# Streptomyces coelicolor SCO5381 (Corrinoid adenosyltransferase)

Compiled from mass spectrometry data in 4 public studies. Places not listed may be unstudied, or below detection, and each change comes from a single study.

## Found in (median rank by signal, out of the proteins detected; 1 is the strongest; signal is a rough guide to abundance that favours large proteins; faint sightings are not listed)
- cultured cells  #550 of 1900 (4 studies, 460 to 970)

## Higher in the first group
- strain 2H1I vs wild type, in Streptomyces coelicolor colonies grown on SFM agar: 1.9-fold (n=3)
- strain 9H1A vs wild type, in Streptomyces coelicolor colonies grown on SFM agar: 2-fold (n=3)
- strain 9H1B vs wild type, in Streptomyces coelicolor colonies grown on SFM agar: 1.5-fold (n=3)